== Guanine nucleotide-binding protein G(i) subunit alpha-2 (Gnai2), Mus musculus (entries 1 to 296 of 592) ==

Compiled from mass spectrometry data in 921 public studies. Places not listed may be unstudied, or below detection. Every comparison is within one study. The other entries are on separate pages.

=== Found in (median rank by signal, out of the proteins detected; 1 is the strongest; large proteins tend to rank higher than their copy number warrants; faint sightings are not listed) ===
hepatoma cells: rank 46 of 8600 (1 study)
liver-recruited macrophages: rank 56 of 4600 (1 study)
cerebral microvessels: rank 42 of 2300 (1 study)
γδT17 cells: rank 76 of 6100 (1 study)
adipose tissue: rank 94 of 6500 (1 study)
peritoneal macrophages: rank 100 of 6800 (1 study)
cultured microglia: rank 110 of 7000 (1 study)
glomerular endothelial cells: rank 87 of 4000 (1 study)
peritoneal mast cells: rank 97 of 4700 (1 study)
MutuDC cells: rank 120 of 6400 (1 study)
kidney glomerulus: rank 150 of 8800 (1 study)
circle of Willis: rank 100 of 4000 (1 study)
spinal cord macrophages: rank 150 of 8400 (1 study)
cortical GFP-negative cells: rank 100 of 3900 (2 studies, 56 to 150)
lung neutrophils: rank 110 of 4000 (2 studies, 62 to 150)
splenic red pulp macrophages: rank 140 of 6400 (1 study)
microglia: rank 130 of 5600 (10 studies, middle half 90 to 190)
liver endothelial cells: rank 120 of 4100 (1 study)
brain endothelial cells: rank 100 of 3100 (7 studies, 63 to 230)
bone marrow neutrophils: rank 110 of 3700 (4 studies, 44 to 480)
gonadal white adipocytes: rank 170 of 7600 (1 study)
Hoxb8-derived neutrophils: rank 120 of 3900 (1 study)
tenocytes: rank 160 of 6200 (1 study)
sciatic nerve: rank 150 of 5500 (6 studies, 140 to 750)
dorsal root ganglion macrophages: rank 90 of 1900 (1 study)
mesangial cells: rank 120 of 3500 (1 study)
bone marrow-derived dendritic cells: rank 110 of 2900 (2 studies, 73 to 150)
blood myeloid cells: rank 170 of 6000 (1 study)
Hoxb8-derived macrophages: rank 160 of 5100 (2 studies, 130 to 190)
pulmonary artery smooth muscle cells: rank 110 of 2200 (1 study)
superior mesenteric artery: rank 110 of 2400 (1 study)
peritoneal exudate cells: rank 160 of 4700 (1 study)
bone marrow monocytes: rank 150 of 4100 (1 study)
medial forebrain bundle: rank 94 of 1500 (1 study)
bone marrow-derived macrophages: rank 150 of 3600 (13 studies, middle half 130 to 230)
pancreatic islets: rank 200 of 5500 (7 studies, 73 to 740)
marginal zone B cells: rank 190 of 4900 (1 study)
ventral mesencephalon: rank 110 of 1500 (1 study)
splenic marginal zone B cells: rank 200 of 4900 (1 study)
monocytic MDSCs: rank 120 of 1900 (1 study)
AML cells: rank 220 of 5600 (1 study)
bone marrow-derived dendritic cells (Mus musculus with Murine coronavirus): rank 150 of 2600 (1 study)
cortical cultures: rank 190 of 4200 (1 study)
bone marrow inflammatory monocytes: rank 240 of 6700 (1 study)
thalamus: rank 220 of 5200 (2 studies, 140 to 300)
activated splenocytes: rank 220 of 5000 (1 study)
spleen B cells: rank 240 of 5900 (2 studies, 220 to 250)
preosteoclasts: rank 230 of 5600 (1 study)
bEnd.3 cells: rank 230 of 5300 (2 studies, 200 to 260)
astrocytes: rank 260 of 6800 (2 studies, 210 to 310)
hypothalamus: rank 200 of 3900 (9 studies, middle half 140 to 390)
aortic root: rank 160 of 2400 (1 study)
CD4+ T cells: rank 270 of 7100 (7 studies, 190 to 380)
3T3-L1 adipocytes: rank 180 of 3000 (1 study)
spleen: rank 260 of 6100 (13 studies, middle half 240 to 490)
cardiac outflow tract: rank 260 of 6200 (1 study)
lung tumor: rank 250 of 5500 (1 study)
lung endothelial cells: rank 100 of 900 (1 study)
nucleus pulposus: rank 220 of 4300 (1 study)
natural killer cells: rank 230 of 4600 (2 studies, 210 to 250)
lung: rank 250 of 5000 (22 studies, middle half 120 to 370)
dorsal root ganglion: rank 310 of 7900 (3 studies, 120 to 310)
caudate putamen: rank 130 of 1500 (1 study)
cortical cultures (Mus musculus with Human alphaherpesvirus 1): rank 230 of 4100 (1 study)
skeletal muscle endothelial cells: rank 100 of 810 (1 study)
glomerulus: rank 230 of 4200 (5 studies, 49 to 560)
lymph node fibroblastic reticular cells: rank 190 of 2800 (1 study)
thymus: rank 320 of 7800 (3 studies, 280 to 470)
leukemia stem cells: rank 290 of 6100 (2 studies, 280 to 300)
mast cells: rank 300 of 6600 (1 study)
blood basophils: rank 230 of 3700 (1 study)
hippocampal graft (Homo sapiens with Mus musculus): rank 350 of 7600 (1 study)
dentate gyrus: rank 250 of 3800 (2 studies, 180 to 320)
bone marrow-derived macrophages (Mus musculus with Mycobacterium avium): rank 190 of 2100 (1 study)
cortical thymic epithelial cells: rank 230 of 2900 (1 study)
T-cell blasts: rank 270 of 4100 (1 study)
naive CD4+ T cells: rank 250 of 3500 (4 studies, 180 to 300)
cytotoxic T cells: rank 340 of 6600 (5 studies, 170 to 360)
hematopoietic progenitor cells: rank 350 of 6600 (1 study)
calvarial osteoblasts: rank 300 of 4800 (1 study)
osteoclasts: rank 250 of 3400 (1 study)
IMG microglial cells: rank 380 of 7700 (2 studies, 310 to 450)
bone marrow: rank 290 of 4400 (4 studies, 230 to 620)
CD8+ T cells: rank 350 of 6500 (14 studies, middle half 250 to 580)
brainstem: rank 310 of 5000 (2 studies, 280 to 330)
embryonic cerebral cortex: rank 350 of 6200 (2 studies, 280 to 420)
podocytes: rank 330 of 5500 (2 studies, 130 to 530)
blood progenitor cells: rank 410 of 8300 (1 study)
J774A.1 cells: rank 250 of 3200 (2 studies, 110 to 400)
lymph node T cells: rank 380 of 7000 (1 study)
heart endothelial cells: rank 130 of 820 (1 study)
MEF cells: rank 330 of 5100 (1 study)
spinal cord: rank 260 of 3300 (6 studies, 150 to 730)
splenic CD4+ T cells: rank 190 of 1700 (1 study)
thoracic aorta: rank 310 of 4400 (2 studies, 190 to 430)
small mesenteric artery: rank 160 of 1100 (1 study)
spleen T cells: rank 280 of 3300 (1 study)
mIMCD-3 cells: rank 350 of 5100 (2 studies, 270 to 430)
naive CD8+ T cells: rank 340 of 4700 (2 studies, 240 to 430)
neocortex: rank 360 of 5100 (1 study)
activated T cells: rank 240 of 2300 (1 study)
pluripotent stem cells: rank 420 of 7000 (1 study)
bone marrow pro/pre-B cells: rank 320 of 4200 (1 study)
epididymal white adipose tissue: rank 350 of 4800 (5 studies, 310 to 930)
induced regulatory T cells: rank 310 of 3800 (1 study)
ventral tegmental area: rank 290 of 3200 (1 study)
alveolar macrophages: rank 320 of 4000 (1 study)
neural stem cells: rank 310 of 3600 (4 studies, 61 to 530)
pericytes: rank 370 of 5000 (1 study)
B cells: rank 410 of 6000 (3 studies, 160 to 480)
frontal cortex: rank 350 of 4200 (3 studies, 250 to 680)
glomeruli: rank 530 of 9700 (1 study)
neural progenitor cells: rank 260 of 2400 (3 studies, 260 to 1400)
hematopoietic stem cells: rank 210 of 1500 (3 studies, 120 to 280)
suprachiasmatic nucleus: rank 220 of 1500 (1 study)
pancreatic cancer cells: rank 470 of 7100 (1 study)
intestinal epithelial cells: rank 480 of 7300 (1 study)
BV-2 cells: rank 440 of 6000 (5 studies, 320 to 2300)
T cells: rank 410 of 5100 (4 studies, 400 to 500)
skin fibroblasts: rank 420 of 5400 (1 study)
activated B cells: rank 510 of 7800 (2 studies, 260 to 770)
liver sinusoidal endothelial cells: rank 480 of 6500 (1 study)
corpus callosum: rank 420 of 5100 (2 studies, 240 to 600)
myeloid-derived suppressor cells: rank 110 of 340 (1 study)
intestinal smooth muscle: rank 190 of 960 (1 study)
synovial fluid: rank 270 of 2000 (1 study)
stomach: rank 530 of 7700 (3 studies, 360 to 1200)
neural retina: rank 480 of 6200 (2 studies, 24 to 940)
immortalized bone marrow-derived macrophages: rank 400 of 4400 (5 studies, 310 to 1000)
GT1-7 cells: rank 370 of 3700 (1 study)
middle cerebral artery: rank 210 of 1100 (1 study)
hippocampus: rank 410 of 4100 (46 studies, middle half 290 to 680)
saliva: rank 330 of 2700 (1 study)
cerebellum: rank 380 of 3500 (12 studies, middle half 220 to 510)
back skin dermis: rank 280 of 1900 (1 study)
Th2 cells: rank 540 of 7200 (2 studies, 240 to 850)
NCU10K cells: rank 390 of 3600 (1 study)
intestinal villus: rank 210 of 1000 (1 study)
embryonic fibroblasts: rank 450 of 4800 (26 studies, middle half 280 to 620)
small cell lung cancer cells: rank 500 of 5700 (1 study)
calvaria: rank 440 of 4600 (1 study)
fetal liver HSPCs: rank 400 of 3800 (1 study)
macrophages: rank 490 of 5500 (2 studies, 180 to 800)
paw skin: rank 550 of 6900 (2 studies, 350 to 750)
aorta: rank 350 of 2800 (6 studies, 180 to 460)
brain: rank 440 of 4400 (47 studies, middle half 320 to 710)
ear dermis: rank 300 of 2000 (1 study)
Ba/F3 cells: rank 480 of 4900 (3 studies, 430 to 640)
cortico-hippocampal neurons: rank 420 of 3800 (1 study)
Hoxb8 progenitor cells: rank 470 of 4800 (1 study)
gonadal white adipose tissue: rank 220 of 1000 (1 study)
forebrain: rank 470 of 4700 (2 studies, 420 to 530)
testis: rank 480 of 4800 (10 studies, middle half 430 to 750)
head: rank 530 of 5800 (1 study)
fibroblasts: rank 560 of 6400 (2 studies, 420 to 700)
ovary: rank 590 of 6900 (2 studies, 480 to 700)
spinal cord neural stem cells: rank 520 of 5400 (1 study)
iKras PDAC cells: rank 510 of 5100 (1 study)
C2C12 cells: rank 550 of 6100 (2 studies, 210 to 900)
periodontal ligament: rank 160 of 500 (1 study)
proximal colon: rank 550 of 5900 (1 study)
cortex: rank 420 of 3400 (4 studies, 380 to 1000)
cerebral cortex: rank 480 of 4400 (16 studies, middle half 290 to 760)
cardiac endothelial cells: rank 340 of 2100 (1 study)
subcutaneous white adipose tissue: rank 570 of 6100 (3 studies, 340 to 850)
forearm bone: rank 590 of 6400 (1 study)
colon: rank 430 of 3400 (11 studies, middle half 400 to 630)
pelvis: rank 580 of 6100 (1 study)
intestinal crypt (Paneth cell-enriched): rank 240 of 1000 (1 study)
pancreatic cancer organoids: rank 540 of 5100 (1 study)
femur: rank 610 of 6200 (1 study)
posterior presomitic mesoderm: rank 660 of 7400 (1 study)
spermatocytes: rank 650 of 7000 (1 study)
prostate: rank 430 of 3100 (2 studies, 420 to 440)
immortalized macrophages: rank 460 of 3400 (2 studies, 410 to 500)
colon (Mus musculus with Citrobacter rodentium): rank 540 of 4700 (1 study)
distal colon: rank 610 of 6000 (1 study)
somites: rank 690 of 7500 (1 study)
nucleus accumbens: rank 330 of 1700 (4 studies, 99 to 470)
activated CD4+ T cells: rank 540 of 4600 (2 studies, 400 to 690)
tail tendon: rank 390 of 2300 (1 study)
TtT/GF cells: rank 360 of 2000 (1 study)
AML12 cells: rank 520 of 4100 (3 studies, 450 to 780)
skin: rank 420 of 2600 (4 studies, 370 to 560)
colon epithelial cells: rank 560 of 4700 (5 studies, 410 to 2300)
primary neurons: rank 580 of 5000 (2 studies, 220 to 940)
J774A.1 cells (Mus musculus with Mycobacterium smegmatis): rank 170 of 430 (1 study)
anterior presomitic mesoderm: rank 720 of 7500 (1 study)
hippocampal neurons: rank 710 of 7300 (2 studies, 460 to 950)
preMegE bone marrow progenitors: rank 540 of 4200 (1 study)
muscle stem cells: rank 630 of 5900 (2 studies, 550 to 710)
mixed forebrain culture: rank 480 of 3300 (1 study)
reprogrammed hepatocytes: rank 510 of 3800 (1 study)
kidney: rank 590 of 4800 (28 studies, middle half 440 to 930)
lineage-negative bone marrow cells: rank 540 of 4000 (1 study)
retinal progenitor cells: rank 590 of 4700 (1 study)
prefrontal cortex: rank 650 of 5600 (4 studies, 300 to 820)
primary myoblasts: rank 620 of 5000 (2 studies, 340 to 890)
striatum: rank 600 of 4700 (11 studies, middle half 370 to 830)
pancreatic epithelial cells: rank 660 of 5400 (1 study)
right atrium: rank 670 of 5500 (2 studies, 660 to 670)
MIN6 cells: rank 680 of 5600 (2 studies, 540 to 810)
diaphragm: rank 720 of 6100 (1 study)
back skin: rank 560 of 3600 (1 study)
forepaw: rank 550 of 3500 (1 study)
olfactory bulb: rank 570 of 3600 (3 studies, 550 to 670)
full-grown oocytes: rank 540 of 3200 (2 studies, 360 to 720)
embryonic heart ventricle: rank 210 of 500 (1 study)
RAW264.7 cells: rank 590 of 3800 (6 studies, 210 to 1200)
lung tumor-derived cells: rank 410 of 1800 (1 study)
kidney tubules: rank 750 of 6100 (2 studies, 710 to 790)
bone marrow myeloid cells: rank 170 of 300 (1 study)
gastric epithelial cells: rank 650 of 4400 (1 study)
pancreas: rank 820 of 7000 (3 studies, 670 to 1000)
retina: rank 550 of 3000 (16 studies, middle half 400 to 750)
inhibitory forebrain neurons: rank 610 of 3800 (1 study)
cortical neurons: rank 700 of 4900 (9 studies, middle half 440 to 810)
KP-1 cells: rank 600 of 3600 (1 study)
pre-B cells: rank 550 of 3000 (2 studies, 540 to 560)
C2C12 myotubes: rank 620 of 3800 (3 studies, 540 to 1100)
heart: rank 600 of 3500 (36 studies, middle half 440 to 770)
spinal cord stem cell cultures: rank 710 of 4900 (1 study)
right ventricle: rank 710 of 4800 (4 studies, 640 to 2200)
bone marrow stromal cells: rank 290 of 800 (1 study)
left atrium: rank 750 of 5300 (2 studies, 730 to 770)
gonadal adipose tissue: rank 830 of 6400 (1 study)
cultured hippocampal neurons: rank 690 of 4400 (1 study)
left ventricle: rank 720 of 4700 (6 studies, 280 to 2200)
mini-oocytes: rank 820 of 6000 (1 study)
trachea: rank 390 of 1300 (1 study)
subcutaneous adipose tissue: rank 870 of 6200 (2 studies, 250 to 1500)
oocytes and preimplantation embryos: rank 570 of 2600 (1 study)
lung fibroblasts: rank 940 of 7100 (1 study)
kidney abscess (Mus musculus with Staphylococcus aureus): rank 510 of 2100 (1 study)
neuroblastoma tumor: rank 1000 of 8200 (2 studies, 870 to 1200)
embryonic stem cells: rank 790 of 4900 (22 studies, middle half 590 to 1200)
brown adipose tissue: rank 700 of 3800 (12 studies, middle half 550 to 850)
cortical projection neurons: rank 430 of 1400 (1 study)
peripheral nerve: rank 620 of 2900 (1 study)
cecal submucosal edema: rank 520 of 2100 (1 study)
intestine: rank 1000 of 7600 (3 studies, 790 to 2000)
ileum: rank 730 of 3800 (2 studies, 450 to 1000)
small intestine epithelium: rank 770 of 4200 (2 studies, 550 to 1000)
muscle satellite cells: rank 620 of 2700 (1 study)
aortic arch: rank 530 of 1900 (2 studies, 260 to 790)
cardiomyocytes: rank 510 of 1800 (3 studies, 400 to 1300)
Y1 cells: rank 710 of 3400 (1 study)
hepatocellular carcinoma tumor: rank 400 of 1100 (1 study)
cecum: rank 790 of 4200 (1 study)
reticulocytes: rank 550 of 2000 (1 study)
colon tuft cells: rank 350 of 830 (1 study)
cortical neurons (Mus musculus with West Nile virus): rank 860 of 4800 (1 study)
kidney (Mus musculus with Mouse kidney parvovirus): rank 560 of 2100 (1 study)
Hepa 1-6 cells: rank 980 of 6100 (2 studies, 930 to 1000)
heart infarct border zone: rank 670 of 2900 (1 study)
preCFU-E bone marrow progenitors: rank 830 of 4400 (1 study)
E0771 cells: rank 980 of 6000 (1 study)
RIL-175 cells: rank 550 of 1900 (1 study)
kidney medullary cells: rank 820 of 4200 (1 study)
spermatogonia: rank 980 of 5900 (2 studies, 590 to 1400)
tendon: rank 700 of 3000 (2 studies, 420 to 990)
lung adenocarcinoma cells: rank 980 of 5500 (1 study)
visceral adipose tissue: rank 1100 of 6300 (2 studies, 220 to 1900)
soleus muscle: rank 900 of 4200 (7 studies, 770 to 1200)
oocytes: rank 630 of 2000 (7 studies, 75 to 2300)
Paneth cells: rank 960 of 4600 (1 study)
tear fluid: rank 510 of 1300 (2 studies, 400 to 630)
hippocampal slice culture: rank 610 of 1800 (1 study)
Paneth cells (Mus musculus with Salmonella enterica): rank 990 of 4600 (1 study)
jejunum: rank 1100 of 5400 (3 studies, 400 to 1100)
LLC cells: rank 1100 of 5500 (1 study)
MPC3 cells: rank 760 of 2500 (1 study)
gastruloids: rank 1100 of 5000 (1 study)
Pfa1 cells: rank 960 of 4100 (1 study)
intestinal crypts: rank 920 of 3800 (2 studies, 47 to 1800)
heart left ventricle: rank 810 of 2900 (7 studies, 400 to 1200)
large intestine: rank 1300 of 7300 (1 study)
Neuro-2a cells: rank 1300 of 6900 (3 studies, 960 to 1700)
sperm: rank 990 of 4200 (3 studies, 540 to 1600)
1-cell embryo: rank 690 of 2000 (2 studies, 580 to 800)
NIH-3T3 cells: rank 1100 of 5300 (6 studies, 310 to 1600)
medial prefrontal cortex: rank 760 of 2400 (1 study)
sublingual gland: rank 970 of 3900 (1 study)
B16 cells: rank 1200 of 5600 (1 study)
dendritic cells: rank 370 of 560 (1 study)
CLU177 cells: rank 1000 of 4100 (1 study)
abscess interface (Mus musculus with Staphylococcus aureus): rank 740 of 2200 (1 study)
blastocyst: rank 1000 of 4300 (4 studies, 110 to 3400)
cortical astrocytes: rank 1300 of 6500 (1 study)
Th17 cells: rank 1100 of 4600 (2 studies, 560 to 1600)
small intestine: rank 1300 of 6000 (2 studies, 620 to 1900)
kidney cortex: rank 670 of 1700 (2 studies, 670 to 680)
forebrain excitatory neurons: rank 1100 of 4700 (1 study)
dentate gyrus granule cell layer: rank 1000 of 3700 (1 study)
round spermatids: rank 1300 of 6100 (2 studies, 500 to 2100)
CGR8 cells: rank 1300 of 6000 (1 study)